**URM1 Ubiquitin-related modifier 1, Sus scrofa [A0A287ARV5]**

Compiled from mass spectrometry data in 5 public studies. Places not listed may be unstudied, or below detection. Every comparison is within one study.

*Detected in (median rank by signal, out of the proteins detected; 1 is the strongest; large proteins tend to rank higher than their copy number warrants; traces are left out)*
- pancreatic ductal organoids; rank 2400 of 8300 (1 study)
- liver; rank 3400 of 5600 (1 study)
- lung; rank 3100 of 4600 (1 study)
- endometrium; rank 3400 of 5100 (1 study)
- anterior pituitary cells; rank 4100 of 6400 (1 study)